**Mus musculus P4hb (Protein disulfide-isomerase) (entries 1 to 234 of 702)**

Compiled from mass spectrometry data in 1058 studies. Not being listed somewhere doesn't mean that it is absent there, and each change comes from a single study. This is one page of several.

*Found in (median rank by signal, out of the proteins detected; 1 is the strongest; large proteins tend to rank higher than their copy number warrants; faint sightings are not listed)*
- lacrimal gland [rank 1 of 1500 (1 study)]
- submandibular gland [rank 2 of 3900 (1 study)]
- Paneth cells [rank 3 of 4600 (1 study)]
- Paneth cells (Mus musculus with Salmonella enterica) [rank 4 of 4600 (1 study)]
- lung fibroblasts [rank 8 of 7100 (1 study)]
- sublingual gland [rank 7 of 3900 (1 study)]
- MIN6 cells [rank 10 of 5600 (2 studies, 3 to 16)]
- intestine [rank 10 of 6000 (4 studies, 3 to 37)]
- colon epithelium (Mus musculus with Citrobacter rodentium) [rank 12 of 6300 (1 study)]
- pancreas [rank 7 of 1800 (6 studies, 3 to 11)]
- N9 microglia [rank 13 of 6300 (1 study)]
- Hoxb8-FL cells [rank 9 of 2600 (1 study)]
- pancreatic islets [rank 14 of 5500 (7 studies, 2 to 26)]
- lymph node fibroblastic reticular cells [rank 10 of 2800 (1 study)]
- pulmonary artery smooth muscle cells [rank 9 of 2200 (1 study)]
- KP-1 cells [rank 12 of 3600 (1 study)]
- E0771 cells [rank 17 of 6000 (1 study)]
- KPK cells [rank 15 of 3700 (1 study)]
- skin fibroblasts [rank 19 of 5400 (1 study)]
- B16-F10 cells [rank 23 of 7400 (1 study)]
- pericytes [rank 19 of 5000 (1 study)]
- small intestine epithelium [rank 18 of 4200 (2 studies, 16 to 19)]
- type II pneumocytes [rank 11 of 1600 (1 study)]
- bone marrow inflammatory monocytes [rank 23 of 6700 (1 study)]
- colon epithelial cells [rank 20 of 4700 (5 studies, 7 to 110)]
- pancreatic epithelial cells [rank 22 of 5400 (1 study)]
- Ba/F3 cells [rank 22 of 4900 (3 studies, 21 to 110)]
- embryo head [rank 27 of 7400 (1 study)]
- fetal liver HSPCs [rank 20 of 3800 (1 study)]
- seminal vesicle [rank 8 of 560 (1 study)]
- orthotopic ovarian tumor [rank 11 of 930 (1 study)]
- small intestine [rank 27 of 5200 (3 studies, 3 to 41)]
- AML cells [rank 29 of 5600 (1 study)]
- RAW264.7 cells [rank 28 of 4900 (5 studies, 8 to 46)]
- liver sinusoidal endothelial cells [rank 33 of 6500 (1 study)]
- fibroblasts [rank 33 of 6400 (2 studies, 24 to 42)]
- primary hepatocytes [rank 30 of 4900 (2 studies, 8 to 52)]
- intestinal organoids [rank 29 of 4600 (3 studies, 16 to 31)]
- MutuDC cells [rank 35 of 6400 (1 study)]
- spermatocytes [rank 37 of 7000 (1 study)]
- jejunum [rank 30 of 4500 (4 studies, 8 to 41)]
- spermatogonia [rank 35 of 5900 (2 studies)]
- bone marrow-derived dendritic cells (Mus musculus with Murine coronavirus) [rank 23 of 2600 (1 study)]
- blood progenitor cells [rank 42 of 8300 (1 study)]
- hepatocytes [rank 29 of 3900 (5 studies, 7 to 45)]
- Y1 cells [rank 27 of 3400 (1 study)]
- B16 cells [rank 35 of 5600 (1 study)]
- tenocytes [rank 38 of 6200 (1 study)]
- ileum [rank 20 of 1600 (3 studies, 17 to 75)]
- proximal colon [rank 40 of 5900 (1 study)]
- alveolar type 2 cells [rank 33 of 3700 (1 study)]
- RAW264.7 cells (Mus musculus with Streptococcus suis) [rank 29 of 2800 (1 study)]
- NIH-3T3 cells [rank 35 of 4100 (10 studies, middle half 33 to 71)]
- liver [rank 36 of 4300 (100 studies, middle half 20 to 62)]
- intestinal epithelial cells [rank 48 of 7300 (1 study)]
- GT1-7 cells [rank 35 of 3700 (1 study)]
- epididymal white adipose tissue [rank 41 of 4800 (5 studies, 26 to 180)]
- peritoneal exudate cells [rank 41 of 4700 (1 study)]
- ML-1 cells [rank 51 of 7000 (1 study)]
- ileum (Mus musculus with Schistosoma mansoni) [rank 20 of 1100 (1 study)]
- colon secretory progenitor cells [rank 21 of 1100 (1 study)]
- prostate [rank 35 of 3100 (2 studies, 20 to 50)]
- lymph node T cells [rank 53 of 7000 (1 study)]
- pancreatic beta cells [rank 34 of 2700 (2 studies, 6 to 61)]
- dorsal root ganglion macrophages [rank 28 of 1900 (1 study)]
- MH22a cells [rank 52 of 6300 (1 study)]
- large intestine [rank 56 of 7300 (1 study)]
- Renca cells [rank 20 of 920 (1 study)]
- reprogrammed hepatocytes [rank 41 of 3800 (1 study)]
- Th2 cells [rank 56 of 7200 (2 studies, 52 to 61)]
- spinal cord neural stem cells [rank 49 of 5400 (1 study)]
- colon enterocytes [rank 26 of 1500 (1 study)]
- macrophages [rank 50 of 5500 (2 studies, 44 to 56)]
- colon absorptive progenitor cells [rank 28 of 1600 (1 study)]
- MPC3 cells [rank 35 of 2500 (1 study)]
- ovary [rank 58 of 6900 (2 studies, 58 to 59)]
- granulosa cells [rank 40 of 3200 (1 study)]
- activated splenocytes [rank 51 of 5000 (1 study)]
- NCU10K cells [rank 44 of 3600 (1 study)]
- peritoneal mast cells [rank 52 of 4700 (1 study)]
- liver endothelial cells [rank 49 of 4100 (1 study)]
- abscess interface (Mus musculus with Staphylococcus aureus) [rank 36 of 2200 (1 study)]
- mini-oocytes [rank 60 of 6000 (1 study)]
- LLC cells [rank 57 of 5500 (1 study)]
- podocytes [rank 58 of 5500 (2 studies, 50 to 65)]
- bone marrow-derived dendritic cells [rank 42 of 2900 (2 studies, 26 to 58)]
- kidney medullary cells [rank 52 of 4200 (1 study)]
- gastric epithelial cells [rank 53 of 4400 (1 study)]
- distal colon [rank 62 of 6000 (1 study)]
- C2C12 myotubes [rank 49 of 3700 (4 studies, 15 to 370)]
- MEF cells [rank 59 of 5100 (1 study)]
- stomach [rank 73 of 7700 (3 studies, 70 to 140)]
- Th17 cells [rank 56 of 4600 (2 studies, 47 to 66)]
- iKras PDAC cells [rank 60 of 5100 (1 study)]
- bone marrow monocytes [rank 54 of 4100 (1 study)]
- cortical projection neurons [rank 32 of 1400 (1 study)]
- posterior presomitic mesoderm [rank 73 of 7400 (1 study)]
- cortical astrocytes [rank 53 of 3900 (2 studies, 20 to 86)]
- preosteoclasts [rank 64 of 5600 (1 study)]
- forearm bone [rank 69 of 6400 (1 study)]
- forepaw [rank 51 of 3500 (1 study)]
- lineage-negative bone marrow cells [rank 55 of 4000 (1 study)]
- CLU177 cells [rank 56 of 4100 (1 study)]
- IMG microglial cells [rank 78 of 7700 (2 studies, 45 to 110)]
- 3T3-L1 adipocytes [rank 48 of 3000 (1 study)]
- anterior presomitic mesoderm [rank 78 of 7500 (1 study)]
- cardiac endothelial cells [rank 42 of 2100 (1 study)]
- hematopoietic progenitor cells [rank 74 of 6600 (1 study)]
- alveolar macrophages [rank 58 of 4000 (1 study)]
- full-grown oocytes [rank 52 of 3200 (2 studies, 42 to 62)]
- somites [rank 80 of 7500 (1 study)]
- colonic mucus [rank 36 of 1500 (1 study)]
- pelvis [rank 73 of 6100 (1 study)]
- embryonic fibroblasts [rank 65 of 4800 (26 studies, middle half 38 to 100)]
- B cells [rank 73 of 6000 (3 studies, 59 to 270)]
- colon crypt stem cells [rank 38 of 1600 (1 study)]
- kidney abscess (Mus musculus with Staphylococcus aureus) [rank 44 of 2100 (1 study)]
- colon [rank 56 of 3300 (12 studies, middle half 50 to 68)]
- liver-recruited macrophages [rank 66 of 4600 (1 study)]
- retinal progenitor cells [rank 67 of 4700 (1 study)]
- cortical cultures (Mus musculus with Human alphaherpesvirus 1) [rank 63 of 4100 (1 study)]
- periodontal ligament [rank 22 of 500 (1 study)]
- blood basophils [rank 60 of 3700 (1 study)]
- neocortex [rank 71 of 5100 (1 study)]
- hepatoma cells [rank 92 of 8600 (1 study)]
- cecum [rank 65 of 4200 (1 study)]
- Hoxb8-derived macrophages [rank 72 of 5100 (2 studies, 40 to 100)]
- gastruloids [rank 73 of 5000 (1 study)]
- osteoclasts [rank 61 of 3400 (1 study)]
- peritoneal macrophages [rank 86 of 6800 (1 study)]
- monocytic MDSCs [rank 45 of 1900 (1 study)]
- C2C12 cells [rank 82 of 6100 (2 studies, 70 to 94)]
- nucleus pulposus [rank 69 of 4300 (1 study)]
- TtT/GF cells [rank 47 of 2000 (1 study)]
- spinal cord macrophages [rank 99 of 8400 (1 study)]
- LM3 cells [rank 84 of 5800 (1 study)]
- Neuro-2a cells [rank 80 of 5200 (4 studies, 30 to 140)]
- pancreatic cancer cells [rank 94 of 7100 (1 study)]
- lung tumor [rank 79 of 5000 (2 studies, 74 to 84)]
- mIMCD-3 cells [rank 80 of 5100 (2 studies, 58 to 100)]
- calvaria [rank 77 of 4600 (1 study)]
- EpH4 cells [rank 49 of 1800 (1 study)]
- glomeruli [rank 110 of 9700 (1 study)]
- germinal vesicle oocytes [rank 73 of 3800 (2 studies)]
- gonadal white adipocytes [rank 110 of 7600 (1 study)]
- bone marrow neutrophils [rank 75 of 3700 (4 studies, 32 to 140)]
- cancer-associated fibroblasts [rank 92 of 5500 (1 study)]
- back skin dermis [rank 54 of 1900 (1 study)]
- late 1-cell embryo [rank 91 of 5200 (2 studies, 52 to 130)]
- MII oocytes [rank 77 of 3800 (4 studies, 51 to 140)]
- oocytes and preimplantation embryos [rank 66 of 2600 (1 study)]
- hematopoietic stem cells [rank 51 of 1500 (3 studies, 26 to 80)]
- bone marrow-derived macrophages [rank 78 of 3600 (13 studies, middle half 35 to 130)]
- trachea [rank 47 of 1300 (1 study)]
- gonadal adipose tissue [rank 110 of 6400 (1 study)]
- back skin [rank 80 of 3600 (1 study)]
- cerebral microvessels [rank 64 of 2300 (1 study)]
- lung tumor-derived cells [rank 57 of 1800 (1 study)]
- NSC-34 cells [rank 110 of 6300 (1 study)]
- 1-cell embryo [rank 61 of 2000 (2 studies, 51 to 71)]
- lung [rank 97 of 5000 (22 studies, middle half 69 to 120)]
- lung neutrophils [rank 86 of 4000 (2 studies, 65 to 110)]
- LSK hematopoietic stem and progenitor cells [rank 56 of 1500 (1 study)]
- late 2-cell embryo [rank 100 of 5200 (2 studies, 61 to 150)]
- renal proximal tubule cells [rank 65 of 2000 (1 study)]
- embryo [rank 110 of 5400 (2 studies, 99 to 110)]
- kidney (Mus musculus with Mouse kidney parvovirus) [rank 67 of 2100 (1 study)]
- tail tendon [rank 71 of 2300 (1 study)]
- Hoxb8 progenitor cells [rank 100 of 4800 (1 study)]
- cortical neurons (Mus musculus with West Nile virus) [rank 100 of 4800 (1 study)]
- mast cells [rank 120 of 6600 (1 study)]
- glomerular endothelial cells [rank 94 of 4000 (1 study)]
- oocytes [rank 67 of 2000 (9 studies, middle half 47 to 83)]
- sperm [rank 98 of 4200 (3 studies, 21 to 220)]
- intestinal crypt (Paneth cell-enriched) [rank 48 of 1000 (1 study)]
- cardiac outflow tract [rank 120 of 6200 (1 study)]
- spinal cord stem cell cultures [rank 110 of 4900 (1 study)]
- cultured microglia [rank 130 of 7000 (1 study)]
- rectus femoris muscle [rank 81 of 2700 (1 study)]
- kidney [rank 110 of 4800 (28 studies, middle half 73 to 190)]
- diaphragm [rank 120 of 6100 (1 study)]
- brain endothelial cells [rank 88 of 3100 (7 studies, 28 to 150)]
- cytotoxic T cells [rank 130 of 6600 (5 studies, 99 to 180)]
- leukemia stem cells [rank 130 of 6100 (2 studies, 95 to 160)]
- BMA3.1A7 cells [rank 120 of 5500 (1 study)]
- C2C12 myoblasts [rank 68 of 1700 (1 study)]
- ear dermis [rank 73 of 2000 (1 study)]
- mesangial cells [rank 98 of 3500 (1 study)]
- astrocytes [rank 140 of 6800 (2 studies, 67 to 210)]
- femur [rank 100 of 3700 (2 studies, 69 to 140)]
- calvarial osteoblasts [rank 120 of 4800 (1 study)]
- cortical thymic epithelial cells [rank 93 of 2900 (1 study)]
- cortical GFP-negative cells [rank 110 of 3900 (2 studies, 78 to 140)]
- metaphase II oocytes [rank 71 of 1600 (1 study)]
- testis [rank 120 of 4800 (10 studies, middle half 75 to 190)]
- humerus [rank 28 of 240 (1 study)]
- head [rank 140 of 5800 (1 study)]
- spleen [rank 140 of 6100 (13 studies, middle half 50 to 210)]
- MC3T3 cells [rank 40 of 480 (1 study)]
- colon (Mus musculus with Citrobacter rodentium) [rank 130 of 4700 (1 study)]
- subcutaneous white adipose tissue [rank 150 of 6100 (3 studies, 110 to 220)]
- natural killer cells [rank 130 of 4600 (2 studies, 92 to 160)]
- colon tuft cells [rank 54 of 830 (1 study)]
- 2-cell embryo [rank 81 of 1800 (2 studies, 80 to 82)]
- dorsal root ganglion [rank 170 of 7900 (3 studies, 64 to 280)]
- bEnd.3 cells [rank 140 of 5300 (2 studies, 46 to 230)]
- gonadal white adipose tissue [rank 62 of 1000 (1 study)]
- RIL-175 cells [rank 84 of 1900 (1 study)]
- Pfa1 cells [rank 120 of 4100 (1 study)]
- superior mesenteric artery [rank 96 of 2400 (1 study)]
- kidney tubules [rank 150 of 6100 (2 studies, 110 to 190)]
- bone marrow [rank 100 of 2600 (5 studies, 38 to 250)]
- splenic red pulp macrophages [rank 160 of 6400 (1 study)]
- lens [rank 110 of 3100 (2 studies, 99 to 120)]
- neural stem cells [rank 120 of 3600 (4 studies, 31 to 220)]
- kidney cortex [rank 85 of 1800 (1 study)]
- primary myoblasts [rank 140 of 5000 (2 studies, 36 to 250)]
- muscle satellite cells [rank 110 of 2700 (1 study)]
- paw skin [rank 170 of 6900 (2 studies, 150 to 190)]
- bone marrow-derived macrophages (Mus musculus with Mycobacterium avium) [rank 95 of 2100 (1 study)]
- skin [rank 110 of 2600 (4 studies, 38 to 370)]
- embryonic stem cells [rank 150 of 4900 (26 studies, middle half 92 to 230)]
- BV-2 cells [rank 160 of 6000 (5 studies, 54 to 270)]
- Hoxb8-derived neutrophils [rank 130 of 3900 (1 study)]
- visceral adipose tissue [rank 170 of 6300 (2 studies, 110 to 220)]
- bone marrow myeloid cells [rank 36 of 300 (1 study)]
- lung endothelial cells [rank 63 of 900 (1 study)]
- cortico-hippocampal neurons [rank 130 of 3800 (1 study)]
- J774A.1 cells [rank 120 of 3200 (2 studies, 49 to 200)]
- pancreatic cancer organoids [rank 160 of 5100 (1 study)]
- round spermatids [rank 170 of 6100 (2 studies, 96 to 250)]
- hepatocellular carcinoma tumor [rank 73 of 1100 (1 study)]
- intestinal juice [rank 42 of 360 (1 study)]
- CT26 cells [rank 100 of 2100 (1 study)]